**CPK11, Calcium-dependent protein kinase 11, Arabidopsis thaliana**

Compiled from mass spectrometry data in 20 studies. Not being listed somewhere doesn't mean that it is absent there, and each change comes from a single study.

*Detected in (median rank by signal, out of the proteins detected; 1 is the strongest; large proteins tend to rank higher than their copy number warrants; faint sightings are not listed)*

cell suspension culture	#670 of 4800 (1 study)
mature pollen	#900 of 3700 (1 study)
root	#2100 of 5700 (4 studies, 1800 to 2800)
rosette	#1600 of 2500 (1 study)
shoot	#2400 of 6000 (3 studies, 1700 to 2600)
cultured cells	#2600 of 5100 (2 studies, 1600 to 3500)
seedling	#2800 of 5800 (7 studies, 1700 to 4600)
whole plant	#2900 of 4900 (3 studies, 1500 to 6600)
seed	#4500 of 7800 (1 study)

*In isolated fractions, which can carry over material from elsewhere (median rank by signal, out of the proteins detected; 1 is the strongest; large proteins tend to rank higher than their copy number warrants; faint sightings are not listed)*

cell suspension culture, soluble fraction	#510 of 6000 (1 study)

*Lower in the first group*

Arabidopsis thaliana Col-0 plants | carbon starvation vs control with carbon | 1.5× (n=4)
Arabidopsis thaliana plants | nitrogen starvation vs control with nitrogen, in atg5 knockout | 2.3× (n=4)